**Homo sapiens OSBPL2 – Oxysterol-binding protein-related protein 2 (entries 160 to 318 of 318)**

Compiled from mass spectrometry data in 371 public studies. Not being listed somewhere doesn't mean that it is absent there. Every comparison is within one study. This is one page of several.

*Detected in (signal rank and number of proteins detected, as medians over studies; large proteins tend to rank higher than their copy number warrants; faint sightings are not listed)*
* granulosa cells [no. 3700 of 5700 (1 study)]
* 22Rv1 cells [no. 4100 of 7000 (2 studies, 4000 to 4300)]
* MDA-MB-231 cells [no. 4200 of 7000 (9 studies, middle half 3800 to 4600)]
* K562 cells [no. 4200 of 7300 (9 studies, middle half 3500 to 4800)]
* medulloblastoma [no. 4400 of 7700 (2 studies, 4200 to 4500)]
* HMC3 cells [no. 4500 of 8100 (2 studies, 4400 to 4500)]
* HaCaT cells (Homo sapiens with Human alphaherpesvirus 1) [no. 4100 of 6600 (1 study)]
* dermal fibroblasts [no. 4200 of 7100 (2 studies, 3200 to 5300)]
* HFFF-TERT fibroblasts (Homo sapiens with human cytomegalovirus) [no. 4300 of 7300 (1 study)]
* anterior lens capsule [no. 3700 of 5500 (1 study)]
* A375 cells [no. 4700 of 8600 (2 studies, 3300 to 6100)]
* LS180 cells [no. 5300 of 11000 (1 study)]
* jejunal mucosa [no. 4100 of 6400 (1 study)]
* MCF10A cells [no. 4400 of 7400 (3 studies, 3800 to 4500)]
* fibroblasts (Homo sapiens with Murine respirovirus) [no. 4400 of 7300 (1 study)]
* iPSC-derived astrocytes [no. 4200 of 6900 (2 studies, 3700 to 4800)]
* HEK293 cells [no. 4500 of 7700 (19 studies, middle half 4000 to 5100)]
* OCI-Ly1 cells [no. 4500 of 7900 (1 study)]
* iPSC-derived astrocytes (Homo sapiens with JC polyomavirus) [no. 4400 of 7600 (1 study)]
* iPSC-derived endothelial cells [no. 4200 of 6700 (1 study)]
* Panc-1 cells [no. 4700 of 8400 (3 studies, 3000 to 5700)]
* colorectal tumor [no. 5100 of 10000 (1 study)]
* Huh7 cells [no. 4900 of 9000 (4 studies, 4200 to 5800)]
* 1BR3-hTERT cells [no. 4400 of 7400 (1 study)]
* MelJuSo cells [no. 4200 of 6700 (1 study)]
* fibroblasts [no. 4400 of 7300 (1 study)]
* iPSC-derived cardiomyocytes [no. 4800 of 8800 (2 studies, 3900 to 5800)]
* DAOY cells [no. 4300 of 7000 (1 study)]
* exocrine pancreas parenchyma [no. 4000 of 5900 (1 study)]
* VL-17A cells [no. 4100 of 6100 (1 study)]
* HFFF-TERT fibroblasts (Homo sapiens with Human betaherpesvirus 5) [no. 4600 of 7800 (1 study)]
* SH-SY5Y cells [no. 4800 of 8400 (7 studies, 3700 to 5500)]
* HFFF2 cells [no. 4300 of 6700 (1 study)]
* thoracic aorta [no. 4300 of 6800 (1 study)]
* HEK293T cells [no. 4400 of 7100 (10 studies, middle half 4100 to 4500)]
* neural progenitor cells [no. 4300 of 6700 (2 studies, 3500 to 5100)]
* TIG-3 cells [no. 4300 of 6700 (1 study)]
* prostate cancer organoids [no. 4400 of 7100 (1 study)]
* NALM-6 cells [no. 4800 of 8100 (1 study)]
* hTERT RPE-1 cells [no. 4700 of 7800 (2 studies, 4500 to 4800)]
* MIA PaCa-2 cells [no. 4900 of 8600 (1 study)]
* A-498 cells [no. 4600 of 7400 (1 study)]
* Jurkat cells [no. 4500 of 7200 (4 studies, 4000 to 6100)]
* gastric cancer cell lines [no. 4600 of 7500 (1 study)]
* renal proximal tubular epithelial cells [no. 4600 of 7500 (1 study)]
* prostate cancer cells [no. 4900 of 8400 (2 studies)]
* A431 cells [no. 4800 of 8000 (2 studies, 4200 to 5400)]
* kidney tubulointerstitium [no. 4400 of 6800 (1 study)]
* BLM cells [no. 4700 of 7700 (1 study)]
* Huh7 cells (Homo sapiens with SARS coronavirus) [no. 4400 of 6500 (1 study)]
* MM.1S cells [no. 4800 of 7600 (2 studies, 4700 to 4900)]
* HAP1 cells [no. 5100 of 8600 (3 studies, 5000 to 6400)]
* melanoma cells [no. 4700 of 7400 (1 study)]
* GAMG cells [no. 4400 of 6600 (1 study)]
* T-ALL cells [no. 4800 of 7500 (1 study)]
* heart left ventricle [no. 4500 of 6800 (2 studies, 3500 to 5600)]
* SU.86.86 cells [no. 4900 of 7900 (1 study)]
* LPS141 cells [no. 4500 of 6600 (1 study)]
* renal proximal tubular epithelial cells (Homo sapiens with BK polyomavirus) [no. 4800 of 7500 (1 study)]
* endothelial colony forming cells [no. 5000 of 8300 (1 study)]
* choroid plexus organoids [no. 4400 of 6300 (1 study)]
* Flp-In 293 cells [no. 4900 of 7700 (1 study)]
* embryonic stem cells [no. 5300 of 9300 (2 studies, 4600 to 6100)]
* TT cells [no. 5000 of 8100 (1 study)]
* skin tumor [no. 4500 of 6500 (1 study)]
* ovarian tumor [no. 5000 of 8100 (2 studies, 5000 to 5100)]
* cancer cell lines [no. 4600 of 6600 (1 study)]
* KBM-7 cells [no. 4900 of 7500 (1 study)]
* induced pluripotent stem cells [no. 5000 of 7800 (8 studies, middle half 3700 to 5300)]
* A2780 cells [no. 4900 of 7600 (2 studies, 4500 to 5300)]
* leukemic stem/progenitor cells [no. 5000 of 7800 (1 study)]
* breast tumor [no. 4700 of 6700 (1 study)]
* SEM cells [no. 5100 of 8100 (1 study)]
* T-REx-293 cells [no. 5400 of 8900 (1 study)]
* Ewing sarcoma cells [no. 4900 of 7300 (1 study)]
* retinal pigment epithelium [no. 4900 of 7100 (1 study)]
* iPSC-derived macrophages [no. 5500 of 9100 (1 study)]
* mesenchymal stem cells [no. 5100 of 7500 (1 study)]
* microglia [no. 5000 of 7200 (1 study)]
* HT-1080 cells [no. 5500 of 8900 (1 study)]
* mobilized peripheral blood CD34+ cells [no. 5500 of 8300 (1 study)]
* SK-MEL-147 cells [no. 5400 of 8000 (1 study)]
* iPSC-derived retinal pigment epithelium [no. 5200 of 7600 (1 study)]
* blood outgrowth endothelial cells [no. 5500 of 8300 (1 study)]
* A549 cells [no. 5400 of 8100 (4 studies, 3100 to 5700)]
* lymphoma cell lines [no. 5800 of 9100 (1 study)]
* HCT116 cells [no. 5800 of 8800 (4 studies, 4300 to 6100)]
* lentoid bodies [no. 5700 of 8700 (1 study)]
* HUVEC [no. 5800 of 8500 (3 studies, 4500 to 5900)]
* liver endothelial cells [no. 5800 of 8400 (1 study)]
* 1321N1 cells [no. 6600 of 11000 (1 study)]

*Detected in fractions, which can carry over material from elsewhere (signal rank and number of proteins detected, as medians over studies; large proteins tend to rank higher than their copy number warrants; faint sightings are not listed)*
* brain white matter, myelin [no. 830 of 4600 (1 study)]

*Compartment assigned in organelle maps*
* cytosol [U2OS cells, HEK293 cells, SGBS preadipocytes, iNeurons]

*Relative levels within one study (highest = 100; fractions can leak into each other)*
* MCF7 cells 100, SK-BR-3 cells 87, HCC1569 cells 72, HCC1954 cells 68, down to LCC2 cells 51
* SUM149PT cells 100, BT-20 cells 93, MCF7 cells 88, HCC1419 cells 87, down to CAL-51 cells 46
* HCC2157 cells 100, SUM185PE cells 85, MDA-MB-453 cells 77, HCC1599 cells 61, down to BT-549 cells 46
* HT-29 cells 100, RKO cells 70, induced pluripotent stem cells 43
* RPMI-7951 cells 100, A375 cells 95, SK-MEL-1 cells 89, SK-MEL-3 cells 54, down to SH-4 cells 27
* COR-L24 cells 100, KYSE-270 cells 76, SU.86.86 cells 46, TT cells 43
* SNU-182 cells 100, SNU-387 cells 83, Huh7 cells 77, HuH-6 cells 77, down to HLF cells 44
* MCF7 cells 100, NCI-H2030 cells 66, BLM cells 56, A431 cells 42, down to Jurkat cells 22
* SNU-182 cells 100, SNU-387 cells 82, Huh-6 cells 77, Huh7 cells 77, down to PH5CH-LTm cells 32

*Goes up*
* ITM2B knockdown vs control [migrasomes purified from human 786-O renal carcinoma cells]: 1.9× (n=3)
* adrenocortical tumour vs normal adrenal tissue [adrenal gland tissue from children]: 2.2× (n=32)
* SARS-CoV-2 infection vs mock, both vehicle-treated [primary normal human bronchial epithelial cells (NHBE) grown in culture]: 1.5× (n=6)
* day 70 vs day 0 of differentiation [human cerebral organoids derived from stem cells]: 1.5× (n=4)
* day 120 vs day 0 of differentiation [human cerebral organoids derived from stem cells]: 1.6× (n=4)
* FBL knockdown vs scrambled control, 96 h [cultured human cells]: 1.5× (n=3)
* conversion into adipocyte-like cells vs non-converted fibroblasts [normal human dermal fibroblasts cultured in vitro]: 18× (n=6)
* induced hepatocytes vs iPSCs, both control [induced hepatocytes differentiated from human iPSCs in culture vs human induced pluripotent stem cells]: 2.9× (n=5)
* Ngn2-induced neurons (18 days) vs hiPSCs [human hiPSC-derived Ngn2-induced neurons vs human hiPSCs]: 11× (n=2)
* day 10 vs day 0 of neuronal differentiation [H9 human embryonic stem cells differentiating into induced neurons by NGN2 induction]: 1.3× (n=2)
* day 12 vs day 0 of neuronal differentiation [H9 human embryonic stem cells differentiating into induced neurons by NGN2 induction]: 1.3× (n=2)
* day 7 of neuronal induction vs undifferentiated iPSCs [human iPSC-derived cells carrying doxycycline-inducible NGN2, cultured feeder-free]: 2.7× (n=3)
* day 14 of neuronal induction vs undifferentiated iPSCs [human iPSC-derived cells carrying doxycycline-inducible NGN2, cultured feeder-free]: 3.2× (n=3)
* day 60 vs day 5 of maturation, cTnC D65A mutant [human iPSC-derived cardiomyocytes]: 7× (n=3)
* day 17 of differentiation vs day 0 [human induced pluripotent stem cells differentiated into keratinocytes in culture]: 1.8× (n=5)
* day 21 of neuronal differentiation vs undifferentiated iPSCs [human KOLF2.1J iPSCs differentiated into neurons in culture]: 1.6× (n=5)
* day 28 of neuronal differentiation vs undifferentiated iPSCs [human KOLF2.1J iPSCs differentiated into neurons in culture]: 2× (n=5)
* day 13 of differentiation vs day 0 iPSCs [human Ff-I01 iPSCs differentiated into hepatocyte-like cells in 2D culture]: 1.4× (n=3)
* day 21 of differentiation vs day 0 iPSCs [human Ff-I01 iPSCs differentiated into hepatocyte-like cells in 2D culture]: 2.2× (n=3)
* MALAT1 knockdown vs negative control [human LM3 hepatocellular carcinoma cells]: quantified only in MALAT1 knockdown (n=3)
* 10 nM R1881 vs ethanol vehicle [human LNCaP cells grown in charcoal-stripped serum medium]: 1.9× (n=3)
* day 15 of differentiation vs day 0, wild type [human LUHMES cells differentiated towards neurons in culture]: 2.5× (n=3)
* STARD7 shRNA knockdown vs control shRNA [human MCF7 breast cancer cells]: 1.9× (n=3)
* cisplatin-resistant vs cisplatin-sensitive [human MDA-MB-231 triple-negative breast cancer cells]: 2.4× (n=3)
* palbociclib (7 days) vs DMSO, in serum-containing medium [human MDA-MB-231 breast cancer cells]: 1.6× (n=2)
* palbociclib (7 days) vs DMSO, serum-free medium for the last 24 h [human MDA-MB-231 breast cancer cells]: 1.5× (n=3)
* 100 nM crenolanib vs DMSO control [human MOLM-14 acute myeloid leukemia cells]: 1.3× (n=3)
* day 3 vs day 0 of neuronal induction, 2D culture [human ReNcell neural stem cells differentiated into neurons]: 2.8× (n=2)
* day 8 vs day 0 of neuronal induction, 2D culture [human ReNcell neural stem cells differentiated into neurons]: 3.1× (n=2)
* day 18 vs day 0 of neuronal induction, 2D culture [human ReNcell neural stem cells differentiated into neurons]: 2.4× (n=2)
* day 18 vs day 0 of neuronal induction, 3D culture [human ReNcell neural stem cells differentiated into neurons]: 2.1× (n=2)
* palbociclib alone (enlarged) vs palbociclib plus Torin1 for 6 days [human RPE1 cells arrested in G1 with palbociclib]: 1.8× (n=3)
* 10 µM TBBPA vs DMSO (8 days) [in vitro differentiated human SGBS adipocytes]: 1.6× (n=4)
* acidic pH 6.4 vs pH 7.4, both in hypoxia [human SW1222 colorectal cancer cells]: 2.1× (n=3)
* 1 nM R1881 for 28 h vs DMSO [human VCaP prostate cancer cells after 2 days in hormone-deprived medium]: 1.8× (n=3)

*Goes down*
* 22Rv1 prostate cancer cells vs benign RWPE-1 cells, both in MEM [human 22Rv1 prostate cancer cells vs human RWPE-1 benign prostate epithelial cells]: 2.8× (n=3)
* SARS-CoV-2 infection (24 h) vs uninfected [human A549-ACE2 cells]: 1.5× (n=2)
* EBV infection (4 days) vs uninfected [primary B cells isolated from human peripheral blood and cultured]: 2.8× (n=3)
* EBV infection (7 days) vs uninfected [primary B cells isolated from human peripheral blood and cultured]: 2.8× (n=3)
* EBV infection (14 days) vs uninfected [primary B cells isolated from human peripheral blood and cultured]: 2.1× (n=3)
* EBV infection (28 days) vs uninfected [primary B cells isolated from human peripheral blood and cultured]: 1.8× (n=3)
* DMAC1 knockout vs wild type [human HEK293T cells]: 1.7× (n=3)
* narciclasine (24 h) vs DMSO [human HMC3 microglial cells]: 1.7× (n=3)
* iPSC 201B7 vs parental dermal fibroblasts [human induced pluripotent stem cells 201B7 vs human dermal fibroblasts HDF1388 in culture]: 1.6× (n=3)
* CTL019 CAR-T cells (3 days) vs no CAR-T cells, non-targeting control [human JeKo-1 mantle cell lymphoma cells with CRISPR activation]: 2.1× (n=3)
* LNCaP prostate cancer cells vs benign RWPE-1 cells, both in MEM [human LNCaP prostate cancer cells vs human RWPE-1 benign prostate epithelial cells]: 3.2× (n=3)
* day 10 vs day 1 of differentiation, with IGF1 [primary human myotubes differentiated in culture from skeletal muscle myoblasts in serum-free medium]: 2.2× (n=4)
* IFN-γ (48 h) vs no IFN-γ, both with negative control siRNA [human NCI-H1944 lung adenocarcinoma cells]: 1.3× (n=3)
* 5 uM brequinar (24 h) vs DMSO [human PaTu-8988T pancreatic cancer cells]: 1.3× (n=3)
* 48 h after enzymatic dissociation vs undissociated monolayer [human induced pluripotent stem cell-derived retinal pigment epithelium monolayers]: 1.3× (n=3)

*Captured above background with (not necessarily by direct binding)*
* His-VAPA pull-down vs His-GFP alone [His-tag pull-downs from cultured human cells]: quantified only in VAPA bait (n=4)
* x-alk-IAA probe with UV vs DMSO vehicle [neutravidin pull-downs of clicked probe-labeled proteins from human epithelial cancer cells]: quantified only in x-alk-IAA UV (n=4)
* x-alk-IAA probe with UV vs without UV [neutravidin pull-downs of clicked probe-labeled proteins from human epithelial cancer cells]: 9.4× (n=4)
* 673A-Ald probe pull-down vs DMSO no-probe control [streptavidin pull-downs from human cells with doxycycline-induced NRAS Q61R expression after 14 days of senescence induction]: quantified only in 673A-Ald probe (n=4)

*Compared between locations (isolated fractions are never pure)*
* isolated cerebral vessels vs bulk cortical tissue [cortical brain tissue of healthy adult humans]: 7.9× lower (n=4)
* HT-29 cells vs iPSCs [Homo sapiens]: 2.3× higher (n=3)
* RKO cells vs iPSCs [Homo sapiens]: 1.6× higher (n=3)